Proteins in Percoll-purified mitochondria from mouse brown adipose tissue (1 to 241 of 965)

Mitochondria were isolated from brown adipose tissue of adult C57BL/6N mice of both sexes by differential centrifugation and a Percoll density gradient, then analysed by label-free mass spectrometry. Brown fat burns fatty acids for heat. Its mitochondria carry uncoupling protein 1 (UCP1), which lets protons leak back across the inner membrane without making ATP.

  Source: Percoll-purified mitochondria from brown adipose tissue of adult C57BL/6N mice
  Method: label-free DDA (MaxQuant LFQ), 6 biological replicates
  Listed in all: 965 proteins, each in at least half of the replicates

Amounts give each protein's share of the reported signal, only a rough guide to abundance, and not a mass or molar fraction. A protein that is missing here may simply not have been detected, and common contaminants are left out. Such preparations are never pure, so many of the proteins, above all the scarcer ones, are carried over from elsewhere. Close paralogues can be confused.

Aco2 (Aconitate hydratase, mitochondrial): 7.5%, annotated in: mitochondrion; Hadha (Trifunctional enzyme subunit alpha, mitochondrial): 3.5%, annotated in: mitochondrion; Acaa2 (3-ketoacyl-CoA thiolase, mitochondrial): 2.6%, annotated in: mitochondrion; Hadhb (Trifunctional enzyme subunit beta, mitochondrial): 2.6%, annotated in: mitochondrion and endoplasmic reticulum; Etfa (Electron transfer flavoprotein subunit alpha, mitochondrial): 2.3%, annotated in: mitochondrion; Acadvl (Very long-chain specific acyl-CoA dehydrogenase, mitochondrial): 2.2%, annotated in: mitochondrion; Mdh2 (Malate dehydrogenase, mitochondrial): 2%, annotated in: mitochondrion; Acadm (Medium-chain specific acyl-CoA dehydrogenase, mitochondrial): 2%, annotated in: mitochondrion; Ogdh (2-oxoglutarate dehydrogenase complex component E1): 1.9%, annotated in: mitochondrion and nucleus; Gpd2 (Glycerol-3-phosphate dehydrogenase, mitochondrial): 1.9%, annotated in: mitochondrion; Pc (Pyruvate carboxylase, mitochondrial): 1.8%, annotated in: mitochondrion; Acadl (Long-chain specific acyl-CoA dehydrogenase, mitochondrial): 1.8%, annotated in: mitochondrion; Idh3a (Isocitrate dehydrogenase [NAD] subunit alpha, mitochondrial): 1.7%, annotated in: mitochondrion; Fh (Fumarate hydratase, mitochondrial): 1.6%, annotated in: mitochondrion and cytoplasm; Hspd1 (60 kDa heat shock protein, mitochondrial): 1.6%, annotated in: mitochondrion; Hadh (Hydroxyacyl-coenzyme A dehydrogenase, mitochondrial): 1.5%, annotated in: mitochondrion and nucleus; Hspa9 (Stress-70 protein, mitochondrial): 1.5%, annotated in: mitochondrion and nucleus; Cs (Citrate synthase, mitochondrial): 1.4%, annotated in: mitochondrion; Pdha1 (Pyruvate dehydrogenase E1 component subunit alpha, somatic form, mitochondrial): 1.4%, annotated in: mitochondrion; Uqcrc1 (Cytochrome b-c1 complex subunit 1, mitochondrial): 1.2%, annotated in: mitochondrion; Sdha (Succinate dehydrogenase [ubiquinone] flavoprotein subunit, mitochondrial): 1.2%, annotated in: mitochondrion; Dld (Dihydrolipoyl dehydrogenase, mitochondrial): 1.2%, annotated in: mitochondrion and nucleus; Ucp1 (Mitochondrial brown fat uncoupling protein 1): 1.2%, annotated in: mitochondrion; Etfb (Electron transfer flavoprotein subunit beta): 1.2%, annotated in: mitochondrion; Sucla2 (Succinate--CoA ligase [ADP-forming] subunit beta, mitochondrial): 1.1%, annotated in: mitochondrion; Pdhb (Pyruvate dehydrogenase E1 component subunit beta, mitochondrial): 1.1%, annotated in: mitochondrion.
Dlat (Dihydrolipoyllysine-residue acetyltransferase component of pyruvate dehydrogenase complex, mitochondrial): 1%, annotated in: mitochondrion; Acat1 (Acetyl-CoA acetyltransferase, mitochondrial): 1%, annotated in: mitochondrion; Uqcrc2 (Cytochrome b-c1 complex subunit 2, mitochondrial): 0.97%, annotated in: mitochondrion; Idh3b (Isocitrate dehydrogenase): 0.95%; Echs1 (Enoyl-CoA hydratase, mitochondrial): 0.89%, annotated in: mitochondrion; Cox5a (Cytochrome c oxidase subunit 5A, mitochondrial): 0.85%, annotated in: mitochondrion; Cox4i1 (Cytochrome c oxidase subunit 4 isoform 1, mitochondrial): 0.84%, annotated in: mitochondrion; Acads (Short-chain specific acyl-CoA dehydrogenase, mitochondrial): 0.84%, annotated in: mitochondrion; Aldh6a1 (Methylmalonate-semialdehyde/malonate-semialdehyde dehydrogenase [acylating], mitochondrial): 0.78%, annotated in: mitochondrion; Cpt2 (Carnitine O-palmitoyltransferase 2, mitochondrial): 0.78%, annotated in: mitochondrion; Mtco2 (Cytochrome c oxidase subunit 2): 0.78%, annotated in: mitochondrion; Suclg1 (Succinate--CoA ligase [ADP/GDP-forming] subunit alpha, mitochondrial): 0.78%, annotated in: mitochondrion; Dlst (Dihydrolipoyllysine-residue succinyltransferase component of 2-oxoglutarate dehydrogenase complex, mitochondrial): 0.75%, annotated in: mitochondrion and nucleus; Etfdh (Electron transfer flavoprotein-ubiquinone oxidoreductase, mitochondrial): 0.75%, annotated in: mitochondrion; Ndufs1 (NADH-ubiquinone oxidoreductase 75 kDa subunit, mitochondrial): 0.71%, annotated in: mitochondrion; Eci1 (Enoyl-CoA delta isomerase 1, mitochondrial): 0.68%, annotated in: mitochondrion; Cox5b (Cytochrome c oxidase subunit 5B, mitochondrial): 0.64%, annotated in: mitochondrion; Atp5f1b (ATP synthase F(1) complex catalytic subunit beta, mitochondrial): 0.62%, annotated in: mitochondrion; Cox6c (Cytochrome c oxidase subunit 6C): 0.59%, annotated in: mitochondrion; Decr1 (2,4-dienoyl-CoA reductase [(3E)-enoyl-CoA-producing], mitochondrial): 0.58%, annotated in: mitochondrion; Ndufa4 (Cytochrome c oxidase subunit NDUFA4): 0.58%, annotated in: mitochondrion; Sod2 (Superoxide dismutase [Mn], mitochondrial): 0.58%, annotated in: mitochondrion; Aldh2 (Aldehyde dehydrogenase, mitochondrial): 0.56%, annotated in: mitochondrion; Gatd3 (Glutamine amidotransferase-like class 1 domain-containing protein 3, mitochondrial): 0.54%, annotated in: mitochondrion; Immt (MICOS complex subunit Mic60): 0.54%, annotated in: mitochondrion; Uqcrb (Cytochrome b-c1 complex subunit 7): 0.51%, annotated in: mitochondrion.
Cyc1 (Cytochrome c1, heme protein, mitochondrial): 0.5%, annotated in: mitochondrion; Tufm (Elongation factor Tu, mitochondrial): 0.49%, annotated in: mitochondrion; Atp5f1a (ATP synthase F(1) complex subunit alpha, mitochondrial): 0.48%, annotated in: mitochondrion and cell membrane; Hspe1 (10 kDa heat shock protein, mitochondrial): 0.47%, annotated in: mitochondrion; Pcca (Propionyl-CoA carboxylase alpha chain, mitochondrial): 0.46%, annotated in: mitochondrion; Sdhb (Succinate dehydrogenase [ubiquinone] iron-sulfur subunit, mitochondrial): 0.46%, annotated in: mitochondrion; Prdx3 (Thioredoxin-dependent peroxide reductase, mitochondrial): 0.44%, annotated in: mitochondrion and cytoplasm; Uqcrfs1 (Cytochrome b-c1 complex subunit Rieske, mitochondrial): 0.43%, annotated in: mitochondrion; Ndufa10 (NADH dehydrogenase [ubiquinone] 1 alpha subcomplex subunit 10, mitochondrial): 0.41%, annotated in: mitochondrion; Ech1 (Delta(3,5)-Delta(2,4)-dienoyl-CoA isomerase, mitochondrial): 0.4%, annotated in: mitochondrion and peroxisome; Idh3g (Isocitrate dehydrogenase [NAD] subunit gamma 1, mitochondrial): 0.4%, annotated in: mitochondrion; Cox6a1 (Cytochrome c oxidase subunit 6A1, mitochondrial): 0.39%, annotated in: mitochondrion; Ndufs2 (NADH dehydrogenase [ubiquinone] iron-sulfur protein 2, mitochondrial): 0.38%, annotated in: mitochondrion; Crat (Carnitine O-acetyltransferase): 0.36%, annotated in: endoplasmic reticulum and peroxisome; Pccb (Propionyl-CoA carboxylase beta chain, mitochondrial): 0.33%, annotated in: mitochondrion; Hibch (3-hydroxyisobutyryl-CoA hydrolase, mitochondrial): 0.31%, annotated in: mitochondrion; Uqcrh (Cytochrome b-c1 complex subunit 6, mitochondrial): 0.31%, annotated in: mitochondrion; Ndufs3 (NADH dehydrogenase [ubiquinone] iron-sulfur protein 3, mitochondrial): 0.29%, annotated in: mitochondrion; Chchd3 (MICOS complex subunit Mic19): 0.28%, annotated in: mitochondrion and cytoplasm; Idh2 (Isocitrate dehydrogenase [NADP], mitochondrial): 0.28%, annotated in: mitochondrion; Ndufv1 (NADH dehydrogenase [ubiquinone] flavoprotein 1, mitochondrial): 0.28%, annotated in: mitochondrion; Ndufa9 (NADH dehydrogenase [ubiquinone] 1 alpha subcomplex subunit 9, mitochondrial): 0.28%, annotated in: mitochondrion; Letm1 (Mitochondrial proton/calcium exchanger protein): 0.27%, annotated in: mitochondrion; Acsl1 (Long-chain-fatty-acid--CoA ligase 1): 0.27%, annotated in: mitochondrion and peroxisome; Slc25a4 (ADP/ATP translocase 1): 0.27%, annotated in: mitochondrion and membrane; Phb2 (Prohibitin-2): 0.25%, annotated in: mitochondrion and cytoplasm.
Coq8a (Atypical kinase COQ8A, mitochondrial): 0.23%, annotated in: mitochondrion; Lrpprc (Leucine-rich PPR motif-containing protein, mitochondrial): 0.23%, annotated in: mitochondrion and nucleus; Mecr (Enoyl-[acyl-carrier-protein] reductase, mitochondrial): 0.23%, annotated in: mitochondrion; Phb1 (Prohibitin 1): 0.23%, annotated in: mitochondrion and nucleus; Pdhx (Pyruvate dehydrogenase protein X component, mitochondrial): 0.21%, annotated in: mitochondrion; Vwa8 (von Willebrand factor A domain-containing protein 8): 0.21%, annotated in: mitochondrion; Aifm1 (Apoptosis-inducing factor 1, mitochondrial): 0.21%, annotated in: mitochondrion and cytoplasm; Dbt (Lipoamide acyltransferase component of branched-chain alpha-keto acid dehydrogenase complex, mitochondrial): 0.2%, annotated in: mitochondrion; Slc25a1 (Tricarboxylate transport protein, mitochondrial): 0.2%, annotated in: mitochondrion; Ivd (Isovaleryl-CoA dehydrogenase, mitochondrial): 0.2%, annotated in: mitochondrion; Aldh4a1 (Delta-1-pyrroline-5-carboxylate dehydrogenase, mitochondrial): 0.2%, annotated in: mitochondrion; Ndufv2 (NADH dehydrogenase [ubiquinone] flavoprotein 2, mitochondrial): 0.2%, annotated in: mitochondrion; Mccc1 (Methylcrotonoyl-CoA carboxylase subunit alpha, mitochondrial): 0.2%, annotated in: mitochondrion; Cpt1b (Carnitine O-palmitoyltransferase 1, muscle isoform): 0.19%, annotated in: mitochondrion; Glud1 (Glutamate dehydrogenase 1, mitochondrial): 0.19%, annotated in: mitochondrion and endoplasmic reticulum; Lonp1 (Lon protease homolog, mitochondrial): 0.19%, annotated in: mitochondrion; Ndufa6 (NADH dehydrogenase [ubiquinone] 1 alpha subcomplex subunit 6): 0.19%, annotated in: mitochondrion; Uqcrq (Cytochrome b-c1 complex subunit 8): 0.18%, annotated in: mitochondrion; Mccc2 (Methylcrotonoyl-CoA carboxylase beta chain, mitochondrial): 0.18%, annotated in: mitochondrion; Ndufs6 (NADH dehydrogenase [ubiquinone] iron-sulfur protein 6, mitochondrial): 0.18%, annotated in: mitochondrion; Trap1 (Heat shock protein 75 kDa, mitochondrial): 0.18%, annotated in: mitochondrion; Ndufab1 (Acyl carrier protein, mitochondrial): 0.18%, annotated in: mitochondrion; Acot2 (Acyl-coenzyme A thioesterase 2, mitochondrial): 0.18%, annotated in: mitochondrion; Suclg2 (Succinate--CoA ligase [GDP-forming] subunit beta, mitochondrial): 0.18%, annotated in: mitochondrion; Letmd1 (LETM1 domain-containing protein 1): 0.17%, annotated in: mitochondrion and nucleus; Hibadh (3-hydroxyisobutyrate dehydrogenase, mitochondrial): 0.17%, annotated in: mitochondrion.
Hk2 (Hexokinase-2): 0.17%, annotated in: mitochondrion and cytoplasm; Clybl (Citramalyl-CoA lyase, mitochondrial): 0.17%, annotated in: mitochondrion; Oxct1 (Succinyl-CoA:3-ketoacid coenzyme A transferase 1, mitochondrial): 0.17%, annotated in: mitochondrion; Mmut (Methylmalonyl-CoA mutase, mitochondrial): 0.17%, annotated in: mitochondrion and cytoplasm; Slc25a20 (Mitochondrial carnitine/acylcarnitine carrier protein): 0.17%, annotated in: mitochondrion; Cox7a1 (Cytochrome c oxidase subunit 7A1, mitochondrial): 0.17%, annotated in: mitochondrion; Coq9 (Ubiquinone biosynthesis protein COQ9, mitochondrial): 0.17%, annotated in: mitochondrion; Ndufv3 (NADH:ubiquinone oxidoreductase core subunit V3): 0.17%; Pkm (Pyruvate kinase PKM): 0.17%, annotated in: cytoplasm and nucleus; Vdac2 (Non-selective voltage-gated ion channel VDAC2): 0.17%, annotated in: mitochondrion and membrane; Vps13d (Vacuolar protein sorting 13D): 0.16%; Prdx5 (Peroxiredoxin-5, mitochondrial): 0.16%, annotated in: mitochondrion and cytoplasm; Ndufa5 (NADH dehydrogenase [ubiquinone] 1 alpha subcomplex subunit 5): 0.16%, annotated in: mitochondrion; Cox6b1 (Cytochrome c oxidase subunit 6B1): 0.16%, annotated in: mitochondrion; Vdac1 (Non-selective voltage-gated ion channel VDAC1): 0.15%, annotated in: mitochondrion and cell membrane; Ndufs4 (NADH dehydrogenase [ubiquinone] iron-sulfur protein 4, mitochondrial): 0.15%, annotated in: mitochondrion; Ndufa8 (NADH dehydrogenase [ubiquinone] 1 alpha subcomplex subunit 8): 0.15%, annotated in: mitochondrion; Ndufc2 (NADH dehydrogenase [ubiquinone] 1 subunit C2): 0.14%, annotated in: mitochondrion; Ndufa13 (NADH dehydrogenase [ubiquinone] 1 alpha subcomplex subunit 13): 0.14%, annotated in: mitochondrion and nucleus; Ndufa12 (NADH dehydrogenase [ubiquinone] 1 alpha subcomplex subunit 12): 0.14%, annotated in: mitochondrion; Opa1 (Dynamin-like GTPase OPA1, mitochondrial): 0.13%, annotated in: mitochondrion; Cox7a2 (Cytochrome c oxidase subunit 7A2, mitochondrial): 0.13%, annotated in: mitochondrion; Ndufa2 (NADH dehydrogenase [ubiquinone] 1 alpha subcomplex subunit 2): 0.13%, annotated in: mitochondrion; Ndufb10 (NADH dehydrogenase [ubiquinone] 1 beta subcomplex subunit 10): 0.13%, annotated in: mitochondrion; Hsdl2 (Hydroxysteroid dehydrogenase-like protein 2): 0.13%, annotated in: peroxisome and mitochondrion; Uqcr10 (Cytochrome b-c1 complex subunit 9): 0.13%, annotated in: mitochondrion.
Ak3 (GTP:AMP phosphotransferase AK3, mitochondrial): 0.12%, annotated in: mitochondrion; Atp5pd (ATP synthase peripheral stalk subunit d, mitochondrial): 0.12%, annotated in: mitochondrion; Acot13 (Acyl-coenzyme A thioesterase 13): 0.12%, annotated in: cytoplasm and cytosol; Ndufs7 (NADH dehydrogenase [ubiquinone] iron-sulfur protein 7, mitochondrial): 0.11%, annotated in: mitochondrion; Cox8b (Cytochrome c oxidase subunit 8B, mitochondrial): 0.11%, annotated in: mitochondrion; Hsd17b10 (3-hydroxyacyl-CoA dehydrogenase type-2): 0.11%, annotated in: mitochondrion; Ak2 (Adenylate kinase 2, mitochondrial): 0.11%, annotated in: mitochondrion; Cycs (Cytochrome c, somatic): 0.11%, annotated in: mitochondrion; Slc25a3 (Solute carrier family 25 member 3): 0.11%; Acsf2 (Medium-chain acyl-CoA ligase ACSF2, mitochondrial): 0.11%, annotated in: mitochondrion; Ndufb6 (NADH dehydrogenase [ubiquinone] 1 beta subcomplex subunit 6): 0.11%, annotated in: mitochondrion; Grpel1 (GrpE protein homolog 1, mitochondrial): 0.1%, annotated in: mitochondrion; Ndufa7 (NADH dehydrogenase [ubiquinone] 1 alpha subcomplex subunit 7): 0.099%, annotated in: mitochondrion; Ndufb3 (NADH dehydrogenase [ubiquinone] 1 beta subcomplex subunit 3): 0.098%, annotated in: mitochondrion; Ndufb8 (NADH dehydrogenase [ubiquinone] 1 beta subcomplex subunit 8, mitochondrial): 0.095%, annotated in: mitochondrion; Cisd1 (CDGSH iron-sulfur domain-containing protein 1): 0.093%, annotated in: mitochondrion; Isoc2a (Isochorismatase domain-containing protein 2A): 0.092%, annotated in: cytoplasm and nucleus; Ndufs8 (NADH dehydrogenase [ubiquinone] iron-sulfur protein 8, mitochondrial): 0.092%, annotated in: mitochondrion; Bckdha (2-oxoisovalerate dehydrogenase subunit alpha, mitochondrial): 0.091%, annotated in: mitochondrion; Mpc2 (Mitochondrial pyruvate carrier 2): 0.09%, annotated in: mitochondrion; Mpc1 (Mitochondrial pyruvate carrier 1): 0.089%, annotated in: mitochondrion; Ndufb9 (NADH dehydrogenase [ubiquinone] 1 beta subcomplex subunit 9): 0.087%, annotated in: mitochondrion; Ndufs5 (NADH dehydrogenase [ubiquinone] iron-sulfur protein 5): 0.083%, annotated in: mitochondrion; Iars2 (Isoleucine--tRNA ligase, mitochondrial): 0.083%, annotated in: mitochondrion; Ndufb4 (NADH dehydrogenase [ubiquinone] 1 beta subcomplex subunit 4): 0.081%, annotated in: mitochondrion; Samm50 (Sorting and assembly machinery component 50 homolog): 0.081%, annotated in: mitochondrion and cytoplasm.
Timm44 (Mitochondrial import inner membrane translocase subunit TIM44): 0.08%, annotated in: mitochondrion; Slc25a11 (Mitochondrial 2-oxoglutarate/malate carrier protein): 0.08%, annotated in: mitochondrion; Acss1 (Acetyl-coenzyme A synthetase 2-like, mitochondrial): 0.078%, annotated in: mitochondrion; Ndufb7 (NADH dehydrogenase [ubiquinone] 1 beta subcomplex subunit 7): 0.078%, annotated in: mitochondrion; Lap3 (Cytosol aminopeptidase): 0.077%, annotated in: cytoplasm; Adhfe1 (Hydroxyacid-oxoacid transhydrogenase, mitochondrial): 0.077%, annotated in: mitochondrion; Fabp4 (Fatty acid-binding protein, adipocyte): 0.077%, annotated in: cytoplasm and nucleus; Afg3l2 (Mitochondrial inner membrane m-AAA protease component AFG3L2): 0.076%, annotated in: mitochondrion; Pdk2 ([Pyruvate dehydrogenase (acetyl-transferring)] kinase isozyme 2, mitochondrial): 0.073%, annotated in: mitochondrion; Mtch2 (Mitochondrial carrier homolog 2): 0.073%, annotated in: mitochondrion; Pdk4 ([Pyruvate dehydrogenase (acetyl-transferring)] kinase isozyme 4, mitochondrial): 0.073%, annotated in: mitochondrion; Ndufb5 (NADH dehydrogenase [ubiquinone] 1 beta subcomplex subunit 5, mitochondrial): 0.073%, annotated in: mitochondrion; Atp5f1d (ATP synthase F(1) complex subunit delta, mitochondrial): 0.072%, annotated in: mitochondrion; Slc25a5 (ADP/ATP translocase 2): 0.072%, annotated in: mitochondrion and membrane; Atad3a (ATPase family AAA domain-containing protein 3A): 0.072%, annotated in: mitochondrion; Ppa2 (Inorganic pyrophosphatase 2, mitochondrial): 0.071%, annotated in: mitochondrion; Acsf3 (Malonate--CoA ligase ACSF3, mitochondrial): 0.071%, annotated in: mitochondrion; Nipsnap2 (Protein NipSnap homolog 2): 0.066%, annotated in: mitochondrion and cytoplasm; Maob (Amine oxidase [flavin-containing] B): 0.066%, annotated in: mitochondrion; Acadsb (Short/branched chain specific acyl-CoA dehydrogenase, mitochondrial): 0.065%, annotated in: mitochondrion; Vdac3 (Non-selective voltage-gated ion channel VDAC3): 0.062%, annotated in: mitochondrion and membrane; Acad9 (Complex I assembly factor ACAD9, mitochondrial): 0.062%, annotated in: mitochondrion; Acad10 (Acyl-CoA dehydrogenase family member 10): 0.061%; Mtx2 (Metaxin-2): 0.061%, annotated in: mitochondrion; Acss3 (Acyl-CoA synthetase short-chain family member 3, mitochondrial): 0.061%, annotated in: mitochondrion; Txnrd2 (Thioredoxin reductase 2, mitochondrial): 0.06%, annotated in: mitochondrion.
Auh (Methylglutaconyl-CoA hydratase, mitochondrial): 0.06%, annotated in: mitochondrion; Echdc3 (Enoyl-CoA hydratase domain-containing protein 3, mitochondrial): 0.058%, annotated in: mitochondrion; Atp5po (ATP synthase peripheral stalk subunit OSCP, mitochondrial): 0.057%, annotated in: mitochondrion; Tst (Thiosulfate sulfurtransferase): 0.057%, annotated in: mitochondrion; Atp5pb (ATP synthase peripheral stalk subunit b, mitochondrial): 0.056%, annotated in: mitochondrion; Sfxn1 (Sideroflexin-1): 0.054%, annotated in: mitochondrion; Fasn (Fatty acid synthase): 0.052%, annotated in: cytoplasm and melanosome; Ndufa3 (NADH dehydrogenase [ubiquinone] 1 alpha subcomplex subunit 3): 0.052%, annotated in: mitochondrion; Echdc1 (Ethylmalonyl-CoA decarboxylase): 0.051%, annotated in: cytoplasm and cytosol; Apool (MICOS complex subunit Mic27): 0.051%, annotated in: mitochondrion; Gstk1 (Glutathione S-transferase kappa 1): 0.05%, annotated in: mitochondrion; Bckdhb (2-oxoisovalerate dehydrogenase subunit beta, mitochondrial): 0.05%, annotated in: mitochondrion; Hint2 (Adenosine 5'-monophosphoramidase HINT2): 0.05%, annotated in: mitochondrion; Atp5c1 (ATP synthase subunit gamma): 0.05%; Coq6 (Ubiquinone biosynthesis monooxygenase COQ6, mitochondrial): 0.049%, annotated in: mitochondrion and Golgi; Ptges2 (Prostaglandin E synthase 2): 0.049%, annotated in: Golgi and nucleus; Fahd2a (Oxaloacetate tautomerase Fahd2a, mitochondrial): 0.049%, annotated in: mitochondrion; Bcat2 (Branched-chain-amino-acid aminotransferase, mitochondrial): 0.048%, annotated in: mitochondrion; Hsd17b8 ((3R)-3-hydroxyacyl-CoA dehydrogenase): 0.046%, annotated in: mitochondrion; Q8VE95 (UPF0598 protein C8orf82 homolog): 0.046%; Acot9 (Acyl-coenzyme A thioesterase 9, mitochondrial): 0.045%, annotated in: mitochondrion; Afg1l (AFG1-like ATPase): 0.045%, annotated in: mitochondrion; Slc25a35 (Solute carrier family 25 member 35): 0.044%, annotated in: mitochondrion; C1qbp (Complement component 1 Q subcomponent-binding protein, mitochondrial): 0.042%, annotated in: mitochondrion and nucleus; Aldh5a1 (Succinate-semialdehyde dehydrogenase, mitochondrial): 0.039%, annotated in: mitochondrion; Cisd3 (CDGSH iron-sulfur domain-containing protein 3, mitochondrial): 0.039%, annotated in: mitochondrion.
Macrod1 (ADP-ribose glycohydrolase MACROD1): 0.038%, annotated in: nucleus; Mrpl12 (Large ribosomal subunit protein bL12m): 0.038%, annotated in: mitochondrion; Micos10 (MICOS complex subunit Mic10): 0.038%, annotated in: mitochondrion; Ppif (Peptidyl-prolyl cis-trans isomerase F, mitochondrial): 0.038%, annotated in: mitochondrion; Mtco1 (Cytochrome c oxidase subunit 1): 0.038%, annotated in: mitochondrion; Rmdn3 (Regulator of microtubule dynamics protein 3): 0.037%, annotated in: mitochondrion and cytoplasm; Pmpca (Mitochondrial-processing peptidase subunit alpha): 0.037%, annotated in: mitochondrion; Acsm3 (Acyl-coenzyme A synthetase ACSM3, mitochondrial): 0.037%, annotated in: mitochondrion; Acad8 (Isobutyryl-CoA dehydrogenase, mitochondrial): 0.037%, annotated in: mitochondrion; Fam162a (Protein FAM162A): 0.037%, annotated in: mitochondrion; Cbr4 (3-oxoacyl-[acyl-carrier-protein] reductase): 0.036%, annotated in: mitochondrion; Bphl (Serine hydrolase BPHL): 0.036%, annotated in: mitochondrion; Dbi (Acyl-CoA-binding protein): 0.035%, annotated in: endoplasmic reticulum and Golgi; Gfm1 (Elongation factor G, mitochondrial): 0.035%, annotated in: mitochondrion; Coq3 (Ubiquinone biosynthesis O-methyltransferase, mitochondrial): 0.035%, annotated in: mitochondrion; Ephx2 (Bifunctional epoxide hydrolase 2): 0.035%, annotated in: cytoplasm and peroxisome; Abhd11 (sn-1-specific diacylglycerol lipase ABHD11): 0.035%, annotated in: mitochondrion; Eci2 (Enoyl-CoA delta isomerase 2): 0.035%, annotated in: mitochondrion and peroxisome; Hspa8 (Heat shock cognate 71 kDa protein): 0.035%, annotated in: cytoplasm and melanosome; Timm50 (Mitochondrial import inner membrane translocase subunit TIM50): 0.034%, annotated in: mitochondrion; Coq7 (NADPH-dependent 3-demethoxyubiquinone 3-hydroxylase, mitochondrial): 0.034%, annotated in: mitochondrion; Ndufb1 (NADH dehydrogenase [ubiquinone] 1 beta subcomplex subunit 1): 0.033%, annotated in: mitochondrion; Ctsb (Cathepsin B): 0.033%, annotated in: lysosome and melanosome; Coasy (Bifunctional coenzyme A synthase): 0.033%, annotated in: cytoplasm and mitochondrion; Cox7c (Cytochrome c oxidase subunit 7C, mitochondrial): 0.032%, annotated in: mitochondrion; Nit2 (Omega-amidase NIT2): 0.032%, annotated in: cytoplasm.
Aldh9a1 (4-trimethylaminobutyraldehyde dehydrogenase): 0.032%, annotated in: cytoplasm and cytosol; Mrpl41 (Large ribosomal subunit protein mL41): 0.032%, annotated in: mitochondrion; Kyat3 (Kynurenine--oxoglutarate transaminase 3): 0.031%; Tomm70 (Mitochondrial import receptor subunit TOM70): 0.031%, annotated in: mitochondrion; Gcdh (Glutaryl-CoA dehydrogenase, mitochondrial): 0.031%, annotated in: mitochondrion; Hmgcl (Hydroxymethylglutaryl-CoA lyase, mitochondrial): 0.031%, annotated in: mitochondrion and peroxisome; Ces1d (Carboxylesterase 1D): 0.03%, annotated in: endoplasmic reticulum and cytoplasm.

Beta-oxidation enzymes rank near the top: the trifunctional enzyme subunits, the acyl-CoA dehydrogenases ACADVL, ACADM and ACADL, and thiolase ACAA2, together with the electron transfer flavoproteins. UCP1 and mitochondrial glycerol-3-phosphate dehydrogenase (GPD2) are among the most abundant proteins, a signature of thermogenic brown fat. Pyruvate carboxylase is also prominent.